fbaB Fructose-bisphosphate aldolase class 1 in Escherichia coli [P0A991]

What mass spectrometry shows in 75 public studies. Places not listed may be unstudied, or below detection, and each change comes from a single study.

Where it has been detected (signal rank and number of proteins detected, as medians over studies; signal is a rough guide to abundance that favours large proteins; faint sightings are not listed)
  cultured cells (Escherichia coli with Escherichia phage hildybeyeler) — rank 130 of 2400 (1 study)
  biofilm — rank 170 of 2100 (2 studies, 100 to 250)
  adhered cells — rank 140 of 1000 (1 study)
  cultured cells (Escherichia coli with Eggerthella lenta) — rank 220 of 1300 (1 study)
  cultured cells — rank 330 of 1700 (63 studies, middle half 170 to 660)
  cultured cells (Escherichia coli with Piromyces finnis) — rank 550 of 1600 (1 study)
  cultured cells (Escherichia coli with Escherichia virus T7) — rank 1200 of 2700 (1 study)

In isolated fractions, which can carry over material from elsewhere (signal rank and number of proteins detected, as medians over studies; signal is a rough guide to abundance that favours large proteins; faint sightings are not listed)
  cultured cells, soluble high molecular weight fraction — rank 82 of 1800 (1 study)
  cultured cells, 20S particles — rank 120 of 1100 (1 study)
  cultured cells, soluble fraction — rank 220 of 2100 (1 study)
  cultured cells, 30S ribosomal particles — rank 190 of 1000 (1 study)
  culture medium (Escherichia phage lambda with Escherichia coli) — rank 240 of 1500 (1 study)
  cultured cells, 40S particles — rank 220 of 1000 (1 study)
  cultured cells, inclusion bodies — rank 270 of 1100 (1 study)
  cultured cells, insoluble fraction — rank 430 of 2200 (1 study)
  cultured cells, protein aggregates — rank 620 of 2400 (1 study)

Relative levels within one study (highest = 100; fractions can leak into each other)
  fractions of cultured cells: membrane vesicles, gradient fraction 2 100, membrane vesicles, gradient fraction 3 31, membrane vesicles, gradient fraction 11 27, membrane vesicles, gradient fraction 10 24, down to membrane vesicles, gradient fraction 5 13
  fractions of cultured cells: Tris/Triton X-100-soluble fraction 100

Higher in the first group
  Escherichia coli K-12 cells; editing-deficient IleRS vs wild-type IleRS, both with clpB deletion and valine added: 1.6× (n=4)
  Escherichia coli K-12 cells; editing-deficient IleRS vs wild-type IleRS, both with clpB deletion and norvaline added: 1.5× (n=4)
  Escherichia coli K-12 cells; valine added vs no addition, editing-deficient IleRS with clpB deletion: 1.7× (n=4)
  Escherichia coli K-12 cells; valine added vs no addition, editing-deficient IleRS: 1.7× (n=4)
  Escherichia coli K-12 MG1655 cells grown in MOPS glucose minimal medium; fur ryhB double deletion vs wild type, aerobic growth: 2.5× (n=3)
  Escherichia coli K-12 DH5α cells grown in M9LB medium; early stationary phase vs exponential phase: 2× (n=3)
  Escherichia coli ATCC 25922 grown to early stationary phase in Mueller-Hinton broth; nitroxoline-resistant mutant M7 vs wild type: 1.9× (n=4)
  Escherichia coli BW25113 cells grown in M9 minimal medium; argR deletion vs wild type, both in glucose plus casamino acids: 2× (n=3)
  soluble fraction of E. coli delta metC cells grown in minimal medium to stationary phase; Resc4 expression vs natural metC expression: 1.6× (n=3)

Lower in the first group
  Escherichia coli MG1655 cells grown in LB; dnaKJ deletion vs wild type: 2.6× (n=2)
  Escherichia coli MG1655 cells grown in LB; dnaKJ and lon deletion vs wild type: 3× (n=2)
  Escherichia coli W3110 Δrha cells carrying a rhamnose-inducible expression vector, grown in LB; periplasmic hGH production (Hbp signal peptide) vs empty vector: 2.5× (n=3)
  Escherichia coli W3110 Δrha cells carrying a rhamnose-inducible expression vector, grown in LB; periplasmic hGH production (OmpA signal peptide) vs empty vector: 2× (n=3)
  uropathogenic Escherichia coli CFT073 cells grown in MOPS glucose minimal medium; ryhB deletion vs wild type, anaerobic growth: 6.1× (n=3)
  uropathogenic Escherichia coli CFT073 cells grown in MOPS glucose minimal medium; fur ryhB double deletion vs wild type, anaerobic growth: 7× (n=3)
  Escherichia coli K-12 MG1655 cells grown in MOPS glucose minimal medium; aerobic vs anaerobic growth, wild type: 4.1× (n=3)
  Escherichia coli K-12 cells growing in LB; 90 min outgrowth vs stationary phase (0 min): 2.3× (n=2)
  Escherichia coli K-12 MG1655 cells grown in Gutnick minimal medium and nitrogen-starved for 24 h; hfq deletion vs wild type: 3.8× (n=3)
  Escherichia coli ATCC 25922 grown to early stationary phase in Mueller-Hinton broth; nitroxoline-resistant mutant M10 vs wild type: 4.3× (n=4)
  Escherichia coli K-12 MG1655 cultures; lon E240K suppressor vs rnpA49 parent, both at 40 C: 1.3× (n=2)
  Escherichia coli K-12 MG1655 cultures; 5x rnpA49 amplification vs rnpA49 parent, both at 40 C: 1.3× (n=2)
  Escherichia coli ATCC 25922 cells grown in LB to early stationary phase; corramycin (0.125x MIC) vs DMSO: 3.4× (n=4)
  engineered formatotrophic Escherichia coli K4 strains carrying the mevalonate pathway plasmid; evolved K4Me2 vs K4e parental strain, during mevalonate production: 2× (n=4)
  engineered formatotrophic Escherichia coli K4 strains; evolved K4Me2 vs K4e parental strain: 1.7× (n=3)
  Escherichia coli BW25113 cells grown in M9 minimal medium; glucose plus casamino acids vs glucose only, wild type: 2.1× (n=3)
  Escherichia coli cells grown in M9 minimal medium; glucose plus casamino acids vs glucose only, strain LY177: 2.4× (n=3)

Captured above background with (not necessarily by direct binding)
  probe-labelled proteins enriched from live Escherichia coli K12 ΔpdxJ cells; PL5 probe enrichment vs DMSO: 3× (n=3)
  probe-labelled proteins enriched from live Escherichia coli K12 ΔpdxJ cells; PL7 probe enrichment vs DMSO: 3.3× (n=3)
  probe-labelled proteins enriched from live Escherichia coli K12 ΔpdxJ cells; PL15 probe enrichment vs DMSO: 6.3× (n=3)

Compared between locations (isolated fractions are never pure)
  Escherichia coli K-12 MG1655 cells grown in LB to early stationary phase; Tris/Triton X-100-soluble fraction vs Tris-soluble fraction: quantified only in Triton-soluble (n=3)
  Escherichia coli cultured cells; outer membrane vesicles vs parent whole bacteria: 11× lower (n=3)